# AKR1C1, Aldo-keto reductase family 1 member C1 in Homo sapiens [Q04828] (entries 1 to 252 of 505)

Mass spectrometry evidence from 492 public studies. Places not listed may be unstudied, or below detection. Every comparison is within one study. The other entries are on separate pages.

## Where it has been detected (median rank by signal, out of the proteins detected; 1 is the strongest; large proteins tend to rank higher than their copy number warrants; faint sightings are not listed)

- Huh1 cells  rank 4 of 5900 (2 studies, 2 to 6)
- primary hepatocytes  rank 13 of 4900 (3 studies, 12 to 29)
- HepaRG cells  rank 11 of 2200 (3 studies, 3 to 350)
- A549-ACE2 cells (Homo sapiens with Severe acute respiratory syndrome-related coronavirus)  rank 18 of 5700 (1 study)
- Caki-2 cells  rank 12 of 2100 (2 studies, 4 to 21)
- VL-17A cells  rank 22 of 6100 (1 study)
- BT-20 cells  rank 18 of 4000 (1 study)
- H1944 cells  rank 15 of 2700 (1 study)
- HCCLM3 cells  rank 24 of 5800 (1 study)
- liver spheroids  rank 26 of 3700 (2 studies, 15 to 38)
- A549 cells (Homo sapiens with Severe acute respiratory syndrome coronavirus 2)  rank 27 of 3600 (3 studies, 11 to 3300)
- Huh-7 Lunet cells  rank 26 of 2700 (1 study)
- A549 cells (Homo sapiens with Influenza B virus)  rank 38 of 5300 (1 study)
- SNU-475 cells  rank 17 of 1000 (1 study)
- BT40 cells  rank 40 of 4600 (1 study)
- nasal epithelium ALI culture (Homo sapiens with Severe acute respiratory syndrome coronavirus 2)  rank 49 of 4300 (1 study)
- nasal epithelium ALI culture  rank 51 of 4300 (1 study)
- OE19 cells  rank 53 of 3200 (1 study)
- subcutaneous adipose tissue  rank 47 of 1900 (2 studies, 25 to 69)
- Hs 766T cells  rank 57 of 2700 (1 study)
- hepatocyte spheroids  rank 66 of 3200 (3 studies, 3 to 120)
- A-498 cells  rank 88 of 5300 (2 studies, 35 to 140)
- HepG2 cells  rank 99 of 6700 (15 studies, middle half 32 to 190)
- liver  rank 86 of 4800 (16 studies, middle half 50 to 280)
- synovial fibroblasts  rank 76 of 3200 (2 studies, 35 to 120)
- adipocytes  rank 75 of 3000 (1 study)
- bile  rank 64 of 2000 (2 studies, 52 to 76)
- DKFZ-BT40 cells  rank 120 of 5600 (1 study)
- A549 cells (Homo sapiens with Simian adenovirus Y25 with Severe acute respiratory syndrome coronavirus 2)  rank 130 of 6400 (1 study)
- A549-hACE2 cells  rank 140 of 6700 (1 study)
- skeletal muscle myotubes  rank 100 of 3400 (2 studies, 95 to 110)
- C3A cells  rank 110 of 3400 (1 study)
- A549 cells  rank 140 of 6100 (23 studies, middle half 69 to 600)
- A549 cells (Homo sapiens with Influenza A virus)  rank 140 of 5600 (3 studies, 43 to 2000)
- HCC1937 cells  rank 120 of 4100 (1 study)
- upper respiratory tract swabs (Homo sapiens with Severe acute respiratory syndrome coronavirus 2)  rank 66 of 1200 (1 study)
- A549-ACE2 cells (Homo sapiens with Severe acute respiratory syndrome coronavirus 2)  rank 150 of 5700 (3 studies, 18 to 1500)
- A549-hACE2 cells (Homo sapiens with Severe acute respiratory syndrome coronavirus 2)  rank 170 of 6700 (1 study)
- visceral adipose tissue  rank 100 of 2300 (3 studies, 88 to 600)
- hepatocytes  rank 130 of 3800 (6 studies, 27 to 230)
- alveolar type 2 epithelial cells  rank 110 of 2600 (1 study)
- cardiac fibroblasts  rank 110 of 2400 (1 study)
- A549-ACE2 cells  rank 170 of 5700 (3 studies, 18 to 1600)
- SW1463 cells  rank 220 of 8600 (1 study)
- Huh7 cells (Homo sapiens with Poliovirus)  rank 120 of 1800 (1 study)
- A549 cells (Homo sapiens with Human adenovirus C serotype 5)  rank 210 of 5600 (1 study)
- nasal secretions  rank 110 of 1400 (1 study)
- tear fluid and conjunctival cells  rank 98 of 1100 (1 study)
- BxPC-3 cells  rank 180 of 3300 (3 studies, 180 to 210)
- AsPC-1 cells  rank 200 of 4000 (3 studies, 180 to 350)
- air-liquid interface bronchial epithelial cultures (Homo sapiens with Rhinovirus C)  rank 140 of 1900 (1 study)
- NCI-H2030 cells  rank 220 of 5000 (1 study)
- bronchial epithelial cells  rank 240 of 5500 (1 study)
- HCA2 fibroblasts  rank 140 of 2000 (1 study)
- OV81.2 cells  rank 280 of 7200 (1 study)
- H1792 cells  rank 180 of 2900 (1 study)
- myospheres  rank 170 of 2500 (1 study)
- RT-112 cells  rank 180 of 2600 (2 studies, 130 to 230)
- H460 cells  rank 250 of 4800 (2 studies, 120 to 380)
- brown adipocytes  rank 200 of 3100 (1 study)
- dermal fibroblasts  rank 260 of 5000 (7 studies, 65 to 1100)
- MDA-MB-415 cells  rank 230 of 4000 (1 study)
- bronchial epithelial cells (Homo sapiens with Severe acute respiratory syndrome-related coronavirus)  rank 280 of 5400 (1 study)
- UT-7 cells  rank 300 of 5900 (1 study)
- breast  rank 300 of 5900 (3 studies, 290 to 1500)
- bronchial epithelial cells (Homo sapiens with Severe acute respiratory syndrome coronavirus 2)  rank 290 of 5400 (1 study)
- SUIT-2 cells  rank 200 of 2500 (1 study)
- Huh7 cells (Homo sapiens with Zika virus)  rank 180 of 1800 (1 study)
- BJ-5ta cells  rank 350 of 6400 (1 study)
- H4 cells  rank 320 of 5100 (1 study)
- Huh7 cells (Homo sapiens with Dengue virus)  rank 200 of 1800 (1 study)
- SET-2 cells  rank 370 of 5900 (1 study)
- HPAC cells  rank 320 of 4300 (2 studies, 160 to 480)
- HPAF-II cells  rank 320 of 3800 (2 studies, 210 to 430)
- epidermis  rank 220 of 1800 (2 studies, 150 to 300)
- thoracic aorta  rank 440 of 6800 (1 study)
- right atrium  rank 380 of 5200 (2 studies, 320 to 450)
- skin fibroblasts  rank 350 of 4100 (6 studies, 97 to 2700)
- metastatic pancreatic ductal adenocarcinoma tumor  rank 460 of 7000 (1 study)
- bile duct  rank 160 of 880 (1 study)
- gingival fibroblasts (Homo sapiens with Human alphaherpesvirus 1)  rank 400 of 5200 (1 study)
- left atrium  rank 410 of 5300 (1 study)
- CFPAC-1 cells  rank 280 of 2300 (1 study)
- liver perfusate  rank 78 of 170 (1 study)
- MCF10A cells  rank 530 of 7300 (4 studies, 240 to 950)
- iPSC-derived dopaminergic neurons  rank 610 of 8800 (1 study)
- 3D bone model  rank 390 of 3300 (1 study)
- HBEC3-KT cells  rank 470 of 4600 (1 study)
- testicular peritubular cells  rank 240 of 1200 (1 study)
- OECM-1 cells  rank 570 of 6700 (1 study)
- Tig120 fibroblasts  rank 420 of 3500 (1 study)
- intestinal epithelial cell monolayers  rank 530 of 5500 (1 study)
- Caco-2 cells (Homo sapiens with Severe acute respiratory syndrome coronavirus 2)  rank 520 of 5200 (3 studies, 290 to 4000)
- dermal interstitial fluid  rank 260 of 1300 (1 study)
- N/TERT keratinocytes  rank 500 of 4700 (1 study)
- WI-38 cells  rank 370 of 2500 (1 study)
- tear fluid  rank 420 of 3100 (4 studies, 69 to 1300)
- lung tumor  rank 450 of 3500 (3 studies, 220 to 980)
- MIA PaCa-2 cells  rank 590 of 5600 (8 studies, middle half 240 to 1600)
- HT-29 cells  rank 780 of 9400 (2 studies, 320 to 1200)
- valve interstitial cells  rank 750 of 7600 (1 study)
- lung airway cells  rank 340 of 1500 (1 study)
- SK-OV-3 cells  rank 580 of 4400 (4 studies, 220 to 2000)
- Purkinje cells  rank 510 of 3400 (1 study)
- mitral valve  rank 390 of 1900 (2 studies, 290 to 500)
- tumor pericytes  rank 680 of 5600 (1 study)
- oral squamous cell carcinoma tissue  rank 380 of 1700 (1 study)
- KGN cells  rank 600 of 4200 (2 studies, 400 to 790)
- bronchoalveolar lavage fluid  rank 400 of 1800 (5 studies, 140 to 500)
- Caco-2 cells  rank 600 of 4000 (4 studies, 34 to 4000)
- foreskin fibroblasts  rank 740 of 6000 (2 studies, 610 to 880)
- epidermal keratinocytes  rank 500 of 2500 (2 studies, 390 to 610)
- HPNE cells  rank 710 of 4900 (1 study)
- head and neck squamous cell carcinoma tumor  rank 1000 of 9200 (1 study)
- muscle-tendon tissue  rank 570 of 3000 (1 study)
- skin  rank 460 of 1900 (8 studies, middle half 330 to 630)
- pancreatic β-like cell spheroids  rank 520 of 2400 (1 study)
- coronary artery smooth muscle cells  rank 670 of 3800 (1 study)
- right ventricle myocardium  rank 580 of 2600 (1 study)
- NCI-H838 cells  rank 640 of 3100 (1 study)
- NLF cells  rank 690 of 3600 (1 study)
- MRC-5 cells  rank 880 of 5900 (1 study)
- anus  rank 580 of 2600 (1 study)
- gastric cancer cell lines  rank 1000 of 7500 (1 study)
- cortical plate  rank 600 of 2600 (1 study)
- articular cartilage  rank 300 of 630 (1 study)
- K562 cells  rank 910 of 5700 (16 studies, middle half 570 to 1500)
- HPDE cells  rank 610 of 2500 (1 study)
- OV231 cells  rank 1000 of 7200 (1 study)
- blood  rank 380 of 950 (1 study)
- 3D intestinal model (Homo sapiens with Entamoeba histolytica)  rank 430 of 1200 (1 study)
- right atrial appendage  rank 780 of 3900 (1 study)
- lung adenocarcinoma  rank 880 of 4800 (2 studies, 300 to 1500)
- RERF-LC-KJ cells  rank 720 of 3300 (1 study)
- Huh7 cells  rank 1000 of 6500 (11 studies, middle half 270 to 2800)
- SKOV3-IP1 cells  rank 1000 of 6300 (1 study)
- A375 cells  rank 1100 of 6600 (4 studies, 670 to 3200)
- bone marrow mesenchymal progenitor cells  rank 780 of 3500 (1 study)
- MRC-5 cells (Homo sapiens with Simian adenovirus Y25 with Severe acute respiratory syndrome coronavirus 2)  rank 1000 of 5900 (1 study)
- SGBS preadipocytes  rank 690 of 2600 (1 study)
- BE(2)-C cells  rank 800 of 3500 (1 study)
- HaCaT cells  rank 740 of 2900 (4 studies, 300 to 1300)
- SCaBER cells  rank 1000 of 5400 (1 study)
- adipose-derived stem cells  rank 770 of 3100 (1 study)
- LM3 cells  rank 1000 of 5300 (1 study)
- hepatic stellate cells  rank 1100 of 6400 (1 study)
- Capan-2 cells  rank 990 of 4900 (1 study)
- diffuse intrinsic pontine glioma cells  rank 880 of 3800 (1 study)
- bone marrow mesenchymal stromal cells  rank 1100 of 5800 (1 study)
- dermis  rank 410 of 810 (1 study)
- iPSC-derived neurons  rank 1200 of 6800 (4 studies, 360 to 3900)
- pancreatic ductal adenocarcinoma xenograft (Homo sapiens with Mus musculus)  rank 790 of 2800 (1 study)
- skeletal muscle  rank 760 of 2600 (8 studies, middle half 700 to 1100)
- esophagus  rank 960 of 4100 (2 studies, 680 to 1300)
- 3D intestinal model  rank 500 of 1100 (1 study)
- SUM159PT cells  rank 890 of 3400 (2 studies, 140 to 1600)
- MDA-MB-468 cells  rank 1200 of 5400 (4 studies, 65 to 2900)
- liver sinusoidal endothelial cells  rank 1300 of 6800 (1 study)
- medulla oblongata  rank 860 of 2900 (1 study)
- colon  rank 980 of 3600 (4 studies, 360 to 3300)
- cardiac microtissues  rank 870 of 2800 (1 study)
- heart  rank 1100 of 4300 (2 studies)
- sonicate fluid  rank 530 of 1000 (1 study)
- HFF-1 cells  rank 1100 of 4000 (3 studies, 760 to 1100)
- keratinocytes  rank 1100 of 4000 (3 studies, 1000 to 1200)
- oral squamous cell carcinoma  rank 1200 of 4600 (1 study)
- SU.86.86 cells  rank 1600 of 7900 (1 study)
- HFF-1 cells (Homo sapiens with Monkeypox virus)  rank 970 of 3000 (1 study)
- nasal mucosa  rank 520 of 860 (1 study)
- coronary artery  rank 530 of 880 (1 study)
- H4 neuroglioma cells  rank 1100 of 3500 (1 study)
- lung  rank 1200 of 4000 (6 studies, 390 to 4400)
- femoral artery  rank 1100 of 3600 (1 study)
- left ventricle myocardium  rank 1000 of 2700 (2 studies, 980 to 1000)
- hTERT-BJ-5ta fibroblasts  rank 920 of 2300 (1 study)
- PSN1 cells  rank 1800 of 8900 (1 study)
- thyroid  rank 840 of 1900 (1 study)
- endometrium  rank 1200 of 4000 (1 study)
- organotypic epidermis  rank 1600 of 6700 (1 study)
- acute myeloid leukemia cells  rank 1300 of 4300 (1 study)
- glioblastoma cells  rank 1700 of 7200 (3 studies, 940 to 4200)
- adrenal gland  rank 1200 of 3600 (1 study)
- kidney tubulointerstitium  rank 1700 of 6800 (1 study)
- iPSC-derived cortical neurons  rank 1500 of 5500 (2 studies, 580 to 2500)
- MAST109 cells  rank 2000 of 8700 (1 study)
- cortical neurons  rank 990 of 2200 (1 study)
- iPSC-derived cardiac cells  rank 1800 of 6800 (1 study)
- Huh7 cells (Homo sapiens with SARS coronavirus)  rank 1700 of 6500 (1 study)
- skin organoid epidermis  rank 1800 of 7100 (1 study)
- HSMM-C3 cells  rank 1400 of 4100 (1 study)
- pericytes  rank 1800 of 6500 (1 study)
- skeletal muscle fibers  rank 1000 of 2200 (1 study)
- esophageal epithelium  rank 1200 of 2500 (1 study)
- tumor interstitial fluid  rank 1100 of 2200 (1 study)
- CuFi-5 cells  rank 1400 of 3700 (1 study)
- appendix  rank 1100 of 2000 (1 study)
- pancreatic cancer cell lines  rank 1400 of 3500 (1 study)
- brain  rank 1600 of 4500 (2 studies, 1100 to 2200)
- urothelial cells (Homo sapiens with BK polyomavirus)  rank 2100 of 7500 (1 study)
- urothelial cells  rank 2100 of 7500 (1 study)
- kidney organoids  rank 1600 of 4200 (1 study)
- SiHa cells  rank 940 of 1400 (1 study)
- craniopharyngioma  rank 1800 of 5300 (1 study)
- left ventricle  rank 1800 of 5000 (3 studies, 650 to 1900)
- myotubes  rank 1500 of 3700 (2 studies, 1300 to 1800)
- DKFZ-BT66 cells  rank 2000 of 5700 (1 study)
- T24 cells  rank 2300 of 7700 (2 studies, 760 to 3800)
- patient-derived tumoroids  rank 2100 of 6600 (1 study)
- colorectal cancer organoid cells  rank 1500 of 3000 (1 study)
- QH cells  rank 1600 of 3500 (1 study)
- Ewing sarcoma cells  rank 2300 of 7300 (1 study)
- tonsil  rank 1300 of 2200 (1 study)
- A431/CCKBR cells  rank 1600 of 3500 (1 study)
- teratoma  rank 1600 of 3400 (1 study)
- iris  rank 1500 of 2800 (1 study)
- NUGC-4 cells  rank 1400 of 2300 (1 study)
- fibroblasts (Homo sapiens with human cytomegalovirus)  rank 2300 of 6600 (1 study)
- cortical organoids  rank 1800 of 4100 (2 studies)
- iPSC-derived cardiomyocytes  rank 2200 of 6200 (3 studies, 2200 to 6400)
- parietal cortex  rank 1700 of 3700 (1 study)
- pericytes (Homo sapiens with Human immunodeficiency virus 1 with Severe acute respiratory syndrome coronavirus 2)  rank 2300 of 6500 (1 study)
- pluripotent stem cell-derived neurons  rank 1800 of 4100 (1 study)
- lymph node  rank 1300 of 2000 (1 study)
- olfactory bulb  rank 1500 of 2700 (1 study)
- pericytes (Homo sapiens with Severe acute respiratory syndrome coronavirus 2)  rank 2400 of 6500 (1 study)
- cartilage chondrocytes  rank 1600 of 3100 (1 study)
- IMR-90 cells  rank 2700 of 8100 (1 study)
- frontal cortex  rank 1800 of 3700 (3 studies, 1000 to 2100)
- jejunal enterocytes  rank 2400 of 6200 (1 study)
- HEL cells  rank 2200 of 5500 (1 study)
- mesangial cells  rank 2500 of 6800 (1 study)
- HFFF-TERT fibroblasts (Homo sapiens with human cytomegalovirus)  rank 2400 of 5800 (1 study)
- MDA-MB-231 cells  rank 2200 of 5100 (9 studies, middle half 1200 to 2400)
- bone marrow stromal stem cells  rank 1900 of 3700 (1 study)
- induced neurons  rank 2800 of 7600 (3 studies, 560 to 3300)
- SK-N-BE(2)-C cells  rank 2200 of 4700 (1 study)
- NBL-S cells  rank 2000 of 3900 (1 study)
- brain microvascular endothelial cells  rank 2300 of 4900 (1 study)
- iPSC-derived podocytes  rank 1900 of 3400 (1 study)
- U-87 MG cells  rank 2500 of 5700 (2 studies, 400 to 4600)
- brain organoids (Homo sapiens with Oropouche virus)  rank 2400 of 5200 (1 study)
- Ewing sarcoma xenograft tumors (Homo sapiens with Mus musculus)  rank 2500 of 5600 (1 study)
- white matter  rank 2800 of 6900 (1 study)
- tumor  rank 2700 of 6200 (1 study)
- cholangiocytes  rank 2900 of 7500 (1 study)
- cerebellum  rank 2100 of 3600 (2 studies, 1800 to 2300)
- occipital cortex  rank 2100 of 3800 (1 study)
- colon mucosa  rank 1900 of 3000 (1 study)
- enteroids  rank 2800 of 6300 (1 study)
- SK-N-BE(2) cells  rank 2900 of 6800 (2 studies, 1900 to 3800)
- lentoid bodies  rank 3300 of 8700 (1 study)
- TT cells  rank 3200 of 8100 (1 study)